## Equus caballus UBL4A – Ubiquitin-like protein 4A

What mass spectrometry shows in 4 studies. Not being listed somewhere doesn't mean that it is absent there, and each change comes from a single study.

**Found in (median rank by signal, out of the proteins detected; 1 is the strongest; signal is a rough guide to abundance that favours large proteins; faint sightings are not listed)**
- articular cartilage  rank 1300 of 3000 (1 study)
- left atrium  rank 1700 of 4500 (1 study)
- left ventricle  rank 1800 of 4500 (1 study)
- right atrium  rank 1900 of 4800 (1 study)
- right ventricle  rank 1900 of 4600 (1 study)
- myofibroblasts  rank 1900 of 3200 (1 study)
- superficial digital flexor tendon  rank 2600 of 4600 (1 study)
- deep digital flexor tendon  rank 2700 of 3900 (1 study)